Equus caballus Purine rich element binding protein B (PURB)

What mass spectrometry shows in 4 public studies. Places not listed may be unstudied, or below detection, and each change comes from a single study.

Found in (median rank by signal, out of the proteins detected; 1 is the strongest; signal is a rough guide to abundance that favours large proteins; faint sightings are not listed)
* endometrium  #970 of 2000 (1 study)
* superficial digital flexor tendon  #2000 of 4600 (1 study)
* common digital extensor tendon  #1800 of 3800 (1 study)
* articular cartilage  #1800 of 3000 (1 study)
* myofibroblasts  #1900 of 3200 (1 study)
* deep digital flexor tendon  #2300 of 3900 (1 study)